Title: Oryza sativa Betaine aldehyde dehydrogenase 2 (BADH2) [Q84LK3]

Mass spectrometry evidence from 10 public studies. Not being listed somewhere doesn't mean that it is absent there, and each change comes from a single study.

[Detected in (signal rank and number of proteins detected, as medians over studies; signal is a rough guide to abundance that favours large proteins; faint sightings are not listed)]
- seed | #320 of 6000 (1 study)
- leaf (Oryza sativa with Magnaporthe oryzae) | #210 of 2300 (1 study)
- shoot | #370 of 4300 (1 study)
- shoot (Oryza sativa with Rhizoctonia solani) | #380 of 4300 (1 study)
- leaf | #460 of 6200 (7 studies, 180 to 1300)
- seedling | #510 of 4200 (1 study)
- anther | #580 of 1700 (1 study)

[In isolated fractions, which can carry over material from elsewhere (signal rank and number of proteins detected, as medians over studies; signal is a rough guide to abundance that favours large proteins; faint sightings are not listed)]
- shoot, extracellular vesicles | #1000 of 3900 (1 study)